# lxn, Latexin isoform X1 in Salmo salar

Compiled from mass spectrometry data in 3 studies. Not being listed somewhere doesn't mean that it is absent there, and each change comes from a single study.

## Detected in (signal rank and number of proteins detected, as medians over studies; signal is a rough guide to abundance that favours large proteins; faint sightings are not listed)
  blood plasma	rank 170 of 370 (1 study)
  blood serum	rank 220 of 440 (1 study)
  pituitary gland	rank 4400 of 9400 (1 study)
  telencephalon	rank 4700 of 9700 (1 study)
  optic tectum	rank 6100 of 9400 (1 study)